**Host and bacterial proteins in cecal contents of healthy mice gavaged with unlabeled inulin [1-259 of 1816]**

Female C57BL/6 mice on a defined AIN76a diet drank normal water and received two oral doses of unlabeled inulin before their cecal contents were collected after a short fast. Inulin is a fermentable fiber that gut bacteria break down into short-chain fatty acids such as butyrate. Proteins were identified against a combined database of the mouse proteome and the proteomes of the bacteria most common in these mice, so the list holds both host and microbial proteins. These animals are the healthy controls for a study of dextran sodium sulfate–induced colitis.

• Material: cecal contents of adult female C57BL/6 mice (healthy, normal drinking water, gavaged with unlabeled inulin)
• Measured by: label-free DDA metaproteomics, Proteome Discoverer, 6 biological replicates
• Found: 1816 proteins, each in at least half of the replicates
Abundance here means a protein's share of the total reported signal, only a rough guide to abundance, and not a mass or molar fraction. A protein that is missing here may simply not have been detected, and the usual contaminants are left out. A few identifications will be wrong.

Regenerating islet-derived protein 3-beta (Reg3b) from Mus musculus: 5.8%; Scavenger receptor cysteine-rich domain-containing protein DMBT1 (Dmbt1) from Mus musculus: 4.5%; Elongation factor Tu (tuf) from Dubosiella newyorkensis: 2.4%; Elongation factor Tu (tuf) from Faecalibaculum rodentium: 2.1%; Elongation factor Tu (tuf) from Muribaculum intestinale: 1.9%; Glyceraldehyde-3-phosphate dehydrogenase (BO225_07475) from Dubosiella newyorkensis: 1.8%; Elongation factor Tu (tuf) from Duncaniella freteri: 1.8%; Uncharacterized protein (BO225_03325) from Dubosiella newyorkensis: 1.7%; Zymogen granule membrane protein 16 (Zg16) from Mus musculus: 1.7%.
Intestinal-type alkaline phosphatase (Iap) from Mus musculus: 1.6%; Uncharacterized protein (BO225_03330) from Dubosiella newyorkensis: 1.5%; Elongation factor Tu (tuf) from Bacteroides thetaiotaomicron: 1.5%; Elongation factor Tu (tuf) from Olsenella uli: 1.4%; Elongation factor Tu (tuf) from Tractidigestivibacter scatoligenes: 1.4%; Elongation factor Tu (tuf) from Akkermansia muciniphila: 1.2%; Kallikrein-1 (Klk1) from Mus musculus: 1.1%; Enolase (eno) from Dubosiella newyorkensis: 1%; Elongation factor Tu (tuf) from Lancefieldella parvula: 0.95%.
Chaperone protein DnaK (dnaK) from Dubosiella newyorkensis: 0.9%; Fructose-1,6-bisphosphate aldolase, class II (BO225_08935) from Dubosiella newyorkensis: 0.88%; Aminopeptidase NAALADL1 (Naaladl1) from Mus musculus: 0.81%; Aminopeptidase N (Anpep) from Mus musculus: 0.79%; Pyruvate:ferredoxin (Flavodoxin) oxidoreductase (BO225_08540) from Dubosiella newyorkensis: 0.77%; Pancreatic secretory granule membrane major glycoprotein GP2 (Gp2) from Mus musculus: 0.73%; Immunoglobulin kappa constant (Igkc) from Mus musculus: 0.72%; Pancreatic triacylglycerol lipase (Pnlip) from Mus musculus: 0.72%; Regenerating islet-derived protein 3-gamma (Reg3g) from Mus musculus: 0.7%.
Ig alpha chain C region (P01878) from Mus musculus: 0.68%; Carbonic anhydrase 1 (Ca1) from Mus musculus: 0.67%; Phosphoglycerate kinase (pgk) from Dubosiella newyorkensis: 0.67%; Intelectin-1a (Itln1) from Mus musculus: 0.66%; Rubrerythrin family protein (BO225_01655) from Dubosiella newyorkensis: 0.63%; PTS mannose/fructose/sorbose transporter subunit IIB (BO225_02350) from Dubosiella newyorkensis: 0.63%; Elongation factor Tu (tuf) from Klebsiella aerogenes: 0.61%; Calcium-activated chloride channel regulator 1 (Clca1) from Mus musculus: 0.59%; Alpha-defensin 1 (Defa1) from Mus musculus: 0.56%.
Elongation factor Tu, mitochondrial (Tufm) from Mus musculus: 0.53%; Glyceraldehyde-3-phosphate dehydrogenase (gap) from Muribaculum intestinale: 0.52%; Glyceraldehyde-3-phosphate dehydrogenase (gap) from Duncaniella freteri: 0.51%; Alpha-defensin 2 (Defa2) from Mus musculus: 0.51%; Mucin-2 (Muc2) from Mus musculus: 0.49%; Carbonic anhydrase 6 (Ca6) from Mus musculus: 0.46%; Colipase (Clps) from Mus musculus: 0.46%; Acetyl-CoA acetyltransferase (BO225_10425) from Dubosiella newyorkensis: 0.45%; Transthyretin (Ttr) from Mus musculus: 0.44%.
Albumin (Alb) from Mus musculus: 0.44%; ATP-dependent chaperone ClpB (BO225_10995) from Dubosiella newyorkensis: 0.41%; Elongation factor G (fusA) from Duncaniella freteri: 0.41%; 50S ribosomal protein L7/L12 (rplL) from Muribaculum intestinale: 0.4%; Glyceraldehyde-3-phosphate dehydrogenase (BT_4263) from Bacteroides thetaiotaomicron: 0.38%; CUB and zona pellucida-like domain-containing protein 1 (Cuzd1) from Mus musculus: 0.37%; Acyl-CoA dehydrogenase (BO225_10435) from Dubosiella newyorkensis: 0.37%; Electron transfer flavoprotein subunit alpha (BO225_10445) from Dubosiella newyorkensis: 0.34%; Chymotrypsin-like elastase family member 3B (Cela3b) from Mus musculus: 0.34%.
PTS sugar transporter subunit IIB (BO225_08025) from Dubosiella newyorkensis: 0.34%; Pyruvate, phosphate dikinase (BO225_06245) from Dubosiella newyorkensis: 0.33%; Keratin, type I cytoskeletal 19 (Krt19) from Mus musculus: 0.32%; PTS sugar transporter subunit IIB (BO225_08050) from Dubosiella newyorkensis: 0.32%; Alkaline phosphatase, germ cell type (Alpg) from Mus musculus: 0.32%; 50S ribosomal protein L7/L12 (rplL) from Dubosiella newyorkensis: 0.32%; Rubrerythrin (SAMN04487824_1028) from Parafannyhessea umbonata: 0.29%; Polymeric immunoglobulin receptor (Pigr) from Mus musculus: 0.29%; PTS system mannose-specific EIIAB component (BO225_02300) from Dubosiella newyorkensis: 0.29%.
SBP_bac_5 domain-containing protein (BO225_01895) from Dubosiella newyorkensis: 0.29%; Serpin B6 (Serpinb6) from Mus musculus: 0.27%; Ferritin heavy chain (Fth1) from Mus musculus: 0.26%; Superoxide dismutase [Cu-Zn] (Sod1) from Mus musculus: 0.25%; Pancreatic lipase-related protein 2 (Pnliprp2) from Mus musculus: 0.25%; Pyruvate, phosphate dikinase (A4V02_06535) from Muribaculum intestinale: 0.25%; 3-hydroxybutyryl-CoA dehydrogenase (BO225_10450) from Dubosiella newyorkensis: 0.25%; Pyruvate, phosphate dikinase (EZ315_12495) from Duncaniella freteri: 0.25%; Triosephosphate isomerase (tpiA) from Dubosiella newyorkensis: 0.24%.
Elongation factor G (fusA) from Muribaculum intestinale: 0.24%; Uncharacterized protein (BO225_11110) from Dubosiella newyorkensis: 0.23%; Elongation factor Ts (tsf) from Dubosiella newyorkensis: 0.22%; Calcium-activated chloride channel regulator 4A (Clca4a) from Mus musculus: 0.22%; Keratin, type II cytoskeletal 8 (Krt8) from Mus musculus: 0.22%; Phosphoglycerate mutase (2,3-diphosphoglycerate-independent) (BO225_00465) from Dubosiella newyorkensis: 0.22%; Cadherin-related family member 2 (Cdhr2) from Mus musculus: 0.22%; Pyrophosphate--fructose 6-phosphate 1-phosphotransferase (pfp) from Dubosiella newyorkensis: 0.22%; Fructose-1,6-bisphosphate aldolase, class II (A4V02_09805) from Muribaculum intestinale: 0.22%.
6-phospho-beta-glucosidase (BO225_01425) from Dubosiella newyorkensis: 0.22%; Chaperone protein DnaK (dnaK) from Akkermansia muciniphila: 0.21%; 50S ribosomal protein L14 (rplN) from Dubosiella newyorkensis: 0.21%; Serine protease inhibitor A3K (Serpina3k) from Mus musculus: 0.21%; Electron transfer flavoprotein subunit beta (BO225_10440) from Dubosiella newyorkensis: 0.21%; 50S ribosomal protein L14 (rplN) from Muribaculum intestinale: 0.21%; Uncharacterized protein (BO225_11495) from Dubosiella newyorkensis: 0.21%; Glucose-1-phosphate adenylyltransferase (glgC) from Dubosiella newyorkensis: 0.2%; Class II fructose-1,6-bisphosphate aldolase (EZ315_12860) from Duncaniella freteri: 0.2%.
30S ribosomal protein S2 (rpsB) from Dubosiella newyorkensis: 0.2%; GGGtGRT protein (A4V03_05770) from Bacteroides caecimuris: 0.19%; Elongation factor G (fusA) from Dubosiella newyorkensis: 0.19%; 60 kDa heat shock protein, mitochondrial (Hspd1) from Mus musculus: 0.19%; 50S ribosomal protein L14 (rplN) from Bacteroides xylanisolvens: 0.19%; Enolase (eno) from Muribaculum intestinale: 0.19%; ATP synthase subunit beta (atpD) from Dubosiella newyorkensis: 0.18%; Pyruvate, phosphate dikinase (PU94_11330) from Coprobacter secundus: 0.18%; Phosphoglucomutase (BO225_07445) from Dubosiella newyorkensis: 0.18%.
Hemoglobin subunit alpha (Hba) from Mus musculus: 0.17%; Alpha-1-antitrypsin 1-1 (Serpina1a) from Mus musculus: 0.17%; 50S ribosomal protein L10 (rplJ) from Dubosiella newyorkensis: 0.17%; 50S ribosomal protein L14 (rplN) from Akkermansia glycaniphila: 0.17%; Phosphocarrier protein HPr (BO225_07440) from Dubosiella newyorkensis: 0.17%, found in 5 of 6; Cadherin-17 (Cdh17) from Mus musculus: 0.17%; Phosphoenolpyruvate-protein phosphotransferase (BO225_05060) from Dubosiella newyorkensis: 0.16%; Enolase (eno) from Duncaniella freteri: 0.16%; Pyruvate kinase (BO225_05770) from Dubosiella newyorkensis: 0.16%.
DNA-directed RNA polymerase subunit beta' (rpoC) from Dubosiella newyorkensis: 0.16%; ATP-binding protein (BO225_07295) from Dubosiella newyorkensis: 0.16%; Glyceraldehyde-3-phosphate dehydrogenase (SAMN04487824_11310) from Parafannyhessea umbonata: 0.16%; Cadherin-related family member 5 (Cdhr5) from Mus musculus: 0.16%; Ig heavy chain V region AC38 205.12 (P06330) from Mus musculus: 0.16%; Phosphoenolpyruvate carboxykinase (ATP) (pckA) from Muribaculum intestinale: 0.15%; Serine protease inhibitor A3N (Serpina3n) from Mus musculus: 0.15%; Putative ribosomal protein S1 (BACFIN_08640) from Bacteroides finegoldii: 0.15%; Ferredoxin--nitrite reductase (BO225_07675) from Dubosiella newyorkensis: 0.15%.
Glyceraldehyde-3-phosphate dehydrogenase (gap) from Olsenella profusa: 0.15%; Glucose-1-phosphate adenylyltransferase subunit GlgD (BO225_07425) from Dubosiella newyorkensis: 0.15%; Fructose-bisphosphate aldolase (BT_1691) from Bacteroides thetaiotaomicron: 0.15%; 50S ribosomal protein L2 (rplB) from Dubosiella newyorkensis: 0.15%; Pyruvate, phosphate dikinase (BT_0644) from Bacteroides thetaiotaomicron: 0.15%; 30S ribosomal protein S4 (rpsD) from Dubosiella newyorkensis: 0.15%; Glyceraldehyde-3-phosphate dehydrogenase (Gapdh) from Mus musculus: 0.15%; Actin, alpha cardiac muscle 1 (Actc1) from Mus musculus: 0.14%; Aspartyl aminopeptidase (Dnpep) from Mus musculus: 0.14%.
Glutamate dehydrogenase (BO225_00045) from Dubosiella newyorkensis: 0.14%; Alpha-1-antitrypsin 1-4 (Serpina1d) from Mus musculus: 0.14%; 50S ribosomal protein L13 (rplM) from Dubosiella newyorkensis: 0.14%; Enoyl-CoA hydratase (BO225_10455) from Dubosiella newyorkensis: 0.14%; Fructose-bisphosphate aldolase class I (BO225_10790) from Dubosiella newyorkensis: 0.14%; Glyceraldehyde-3-phosphate dehydrogenase (SAMN05216446_1591) from Parafannyhessea umbonata: 0.14%; Elongation factor Tu (tuf) from Thomasclavelia cocleata: 0.14%; Uncharacterized protein (BO225_03180) from Dubosiella newyorkensis: 0.14%; Ketol-acid reductoisomerase (NADP(+)) (ilvC) from Dubosiella newyorkensis: 0.13%.
Alpha-1-antitrypsin 1-2 (Serpina1b) from Mus musculus: 0.13%; DNA-directed RNA polymerase subunit beta (rpoB) from Dubosiella newyorkensis: 0.13%; Immunoglobulin J chain (Jchain) from Mus musculus: 0.13%; 30S ribosomal protein S3 (rpsC) from Dubosiella newyorkensis: 0.13%; 50S ribosomal protein L5 (rplE) from Dubosiella newyorkensis: 0.13%; Elongation factor G (fusA) from Bacteroides thetaiotaomicron: 0.13%; 30S ribosomal protein S9 (rpsI) from Dubosiella newyorkensis: 0.13%; Elongation factor 1-beta (Eef1b) from Mus musculus: 0.13%; Chymotrypsin-like elastase family member 1 (Cela1) from Mus musculus: 0.13%.
Elongation factor G (fusA) from Thomasclavelia cocleata: 0.12%; Acetate kinase (ackA) from Dubosiella newyorkensis: 0.12%; Rubrerythrin family protein (BO225_02805) from Dubosiella newyorkensis: 0.12%; 50S ribosomal protein L4 (rplD) from Dubosiella newyorkensis: 0.12%; Desulfoferrodoxin (BO225_09560) from Dubosiella newyorkensis: 0.12%; ABC transporter substrate-binding protein (BO225_03005) from Dubosiella newyorkensis: 0.12%; ATP synthase subunit alpha (atpA) from Dubosiella newyorkensis: 0.12%; 50S ribosomal protein L3 (rplC) from Dubosiella newyorkensis: 0.12%; 30S ribosomal protein S19 (rpsS) from Dubosiella newyorkensis: 0.12%.
Thioredoxin (BO225_07045) from Dubosiella newyorkensis: 0.12%; 50S ribosomal protein L17 (rplQ) from Dubosiella newyorkensis: 0.11%; DNA-directed RNA polymerase subunit beta' (rpoC) from Muribaculum intestinale: 0.11%; Xaa-Pro dipeptidase (Pepd) from Mus musculus: 0.11%; Meprin A subunit beta (Mep1b) from Mus musculus: 0.11%; 60 kDa chaperonin (groL) from Akkermansia glycaniphila: 0.11%; Keratin, type I cytoskeletal 18 (Krt18) from Mus musculus: 0.11%; Ig kappa chain V-II region 26-10 (P01631) from Mus musculus: 0.11%; Uncharacterized protein (BO225_02745) from Dubosiella newyorkensis: 0.11%.
DNA-directed RNA polymerase subunit beta' (rpoC) from Duncaniella freteri: 0.11%; Trigger factor (tig) from Dubosiella newyorkensis: 0.11%; Cell division protein SepF (sepF) from Dubosiella newyorkensis: 0.1%; DNA-directed RNA polymerase subunit beta' (rpoC) from Bacteroides caecimuris: 0.1%; Cell division protein FtsZ (ftsZ) from Dubosiella newyorkensis: 0.1%; Serotransferrin (Tf) from Mus musculus: 0.1%; Glucose-6-phosphate isomerase (pgi) from Dubosiella newyorkensis: 0.1%; PTS N-acetylgalactosamine transporter subunit IIB (BO225_00730) from Dubosiella newyorkensis: 0.1%; ANK_REP_REGION domain-containing protein (BO225_05025) from Dubosiella newyorkensis: 0.1%.
50S ribosomal protein L22 (rplV) from Dubosiella newyorkensis: 0.099%; Glyceraldehyde-3-phosphate dehydrogenase (Amuc_1417) from Akkermansia muciniphila: 0.097%; Cubilin (Cubn) from Mus musculus: 0.096%; Cytosol aminopeptidase (Lap3) from Mus musculus: 0.096%; Phosphoenolpyruvate carboxykinase (ATP) (pckA) from Duncaniella freteri: 0.095%; Glutamate dehydrogenase (EZ315_03965) from Duncaniella freteri: 0.094%; Uncharacterized protein (BO225_04800) from Dubosiella newyorkensis: 0.094%; PTS fructose transporter subunit IIA (BO225_02345) from Dubosiella newyorkensis: 0.094%; 30S ribosomal protein S8 (rpsH) from Dubosiella newyorkensis: 0.092%.
Ribosome-recycling factor (frr) from Dubosiella newyorkensis: 0.092%; Glutamate dehydrogenase (SAMN04489758_1053) from Thomasclavelia cocleata: 0.089%; THO complex subunit 4 (Alyref) from Mus musculus: 0.088%; 50S ribosomal protein L24 (rplX) from Dubosiella newyorkensis: 0.088%; 30S ribosomal protein S19 (rpsS) from Bacteroides salyersiae: 0.088%; Pyruvate:ferredoxin (Flavodoxin) oxidoreductase (nifJ) from Duncaniella freteri: 0.088%; Cytochrome c, somatic (Cycs) from Mus musculus: 0.087%; 50S ribosomal protein L19 (rplS) from Dubosiella newyorkensis: 0.087%; 50S ribosomal protein L21 (rplU) from Dubosiella newyorkensis: 0.087%.
Uncharacterized protein (BO225_08490) from Dubosiella newyorkensis: 0.087%; Ornithine carbamoyltransferase, catabolic (arcB) from Olsenella uli: 0.086%; Matrix metalloproteinase-9 (Mmp9) from Mus musculus: 0.085%; 30S ribosomal protein S1 (EZ315_05345) from Duncaniella freteri: 0.085%; ATP synthase F(1) complex catalytic subunit beta, mitochondrial (Atp5f1b) from Mus musculus: 0.084%; Alpha-1-antitrypsin 1-5 (Serpina1e) from Mus musculus: 0.084%; Triosephosphate isomerase (tpiA) from Bacteroides thetaiotaomicron: 0.084%; Hemoglobin subunit beta-1 (Hbb-b1) from Mus musculus: 0.083%; Serine protease inhibitor A3M (Serpina3m) from Mus musculus: 0.083%.
50S ribosomal protein L11 (rplK) from Klebsiella aerogenes: 0.082%; Peptidyl-prolyl cis-trans isomerase F, mitochondrial (Ppif) from Mus musculus: 0.082%; 50S ribosomal protein L1 (rplA) from Muribaculum intestinale: 0.082%; Glycogen synthase (glgA) from Dubosiella newyorkensis: 0.081%; Pregnancy zone protein (Pzp) from Mus musculus: 0.081%; Small ribosomal subunit protein uS19 (rpsS) from Akkermansia muciniphila: 0.08%; ATP-dependent 6-phosphofructokinase (pfkA) from Dubosiella newyorkensis: 0.079%; Mucosal pentraxin (Mptx1) from Mus musculus: 0.079%; 50S ribosomal protein L31 (rpmE) from Dubosiella newyorkensis: 0.079%, found in 5 of 6.
50S ribosomal protein L15 (rplO) from Dubosiella newyorkensis: 0.077%; Complement C3 (C3) from Mus musculus: 0.076%; Dipeptidyl peptidase 4 (Dpp4) from Mus musculus: 0.075%; Ribosome hibernation promoting factor (hpf) from Dubosiella newyorkensis: 0.075%; Pyrophosphate--fructose 6-phosphate 1-phosphotransferase (pfp) from Muribaculum intestinale: 0.074%; 30S ribosomal protein S19 (rpsS) from Klebsiella aerogenes: 0.074%; Beta-galactosidase (BO225_00655) from Dubosiella newyorkensis: 0.073%; Phosphoglycerate mutase (2,3-diphosphoglycerate-independent) (AALO17_20270) from Faecalibaculum rodentium: 0.073%; Prostaglandin E synthase 3 (Ptges3) from Mus musculus: 0.073%.
30S ribosomal protein S7 (rpsG) from Dubosiella newyorkensis: 0.071%; Adenosylhomocysteinase (Ahcy) from Mus musculus: 0.071%; 30S ribosomal protein S10 (rpsJ) from Faecalibaculum rodentium: 0.07%; Galectin-4 (Lgals4) from Mus musculus: 0.07%; PTS lactose/cellobiose transporter subunit IIA (BO225_08035) from Dubosiella newyorkensis: 0.07%; Elongation factor G (fusA) from Olsenella profusa: 0.07%; Proteasome subunit beta type-6 (Psmb6) from Mus musculus: 0.07%; Lipopolysaccharide biosynthesis protein RfbH (BO225_05220) from Dubosiella newyorkensis: 0.069%; Electron transfer flavoprotein subunit alpha (AALO17_11910) from Faecalibaculum rodentium: 0.069%, found in 5 of 6.
Integration host factor subunit beta (A4V02_09490) from Muribaculum intestinale: 0.069%; 30S ribosomal protein S5 (rpsE) from Dubosiella newyorkensis: 0.069%; Mannitol dehydrogenase (BO225_01195) from Dubosiella newyorkensis: 0.068%; Pyrophosphate--fructose 6-phosphate 1-phosphotransferase (pfp) from Duncaniella freteri: 0.068%; Pyrophosphate--fructose 6-phosphate 1-phosphotransferase (pfp) from Faecalibaculum rodentium: 0.068%; Pyruvate-ferredoxin/flavodoxin oxidoreductase (SAMN04487824_1217) from Parafannyhessea umbonata: 0.068%; Alpha-defensin 20 (Defa20) from Mus musculus: 0.068%; CBAH domain-containing protein (BO225_03335) from Dubosiella newyorkensis: 0.067%; Glutamate dehydrogenase (BT_1973) from Bacteroides thetaiotaomicron: 0.067%.
Talin-1 (Tln1) from Mus musculus: 0.067%; ATP synthase subunit beta (atpD) from Muribaculum intestinale: 0.066%; Proline--tRNA ligase (proS) from Dubosiella newyorkensis: 0.066%; L-lactate dehydrogenase (ldh) from Dubosiella newyorkensis: 0.066%; Malate dehydrogenase (mdh) from Duncaniella freteri: 0.065%; Acyl-CoA dehydrogenase (AALO17_21530) from Faecalibaculum rodentium: 0.065%; ATP synthase subunit beta (atpD) from Duncaniella freteri: 0.065%; 50S ribosomal protein L11 (rplK) from Dubosiella newyorkensis: 0.065%; 50S ribosomal protein L6 (rplF) from Duncaniella freteri: 0.063%.
Pyruvate:ferredoxin (Flavodoxin) oxidoreductase (nifJ) from Muribaculum intestinale: 0.063%; Glutamyl aminopeptidase (Enpep) from Mus musculus: 0.063%; Annexin A4 (Anxa4) from Mus musculus: 0.063%; Cadherin-1 (Cdh1) from Mus musculus: 0.063%; Myosin-9 (Myh9) from Mus musculus: 0.062%; Inosine 5-monophosphate dehydrogenase (BO225_08355) from Dubosiella newyorkensis: 0.062%; 50S ribosomal protein L23 (rplW) from Dubosiella newyorkensis: 0.062%, found in 5 of 6; 2-dehydro-3-deoxygluconokinase (BO225_11125) from Dubosiella newyorkensis: 0.062%; Lactotransferrin (Ltf) from Mus musculus: 0.062%.
Ketol-acid reductoisomerase (NADP(+)) (ilvC) from Thomasclavelia spiroformis: 0.061%; Phosphoenolpyruvate carboxykinase (ATP) (pckA) from Bacteroides thetaiotaomicron: 0.061%; Mannonate dehydratase (uxuA) from Dubosiella newyorkensis: 0.061%; Immunoglobulin kappa chain variable 6-17 (Igkv6-17) from Mus musculus: 0.061%; Translation initiation factor IF-2 (infB) from Dubosiella newyorkensis: 0.061%; Cell adhesion molecule CEACAM1 (Ceacam1) from Mus musculus: 0.061%; Adenosine deaminase (Ada) from Mus musculus: 0.06%.

Host secretions dominate the top: antimicrobial and mucosal proteins such as Reg3b, Reg3g, Dmbt1, Zg16, intelectin, Clca1, Muc2 and alpha-defensins, alongside pancreatic lipase, colipase and GP2 carried down from the upper gut and immunoglobulin A chains. The bacterial share is led by elongation factor Tu and glycolytic enzymes, with elongation factor Tu appearing many times as versions from different species. Bacterial proteins are assigned to the closest database species, so conserved proteins from related bacteria cannot always be told apart.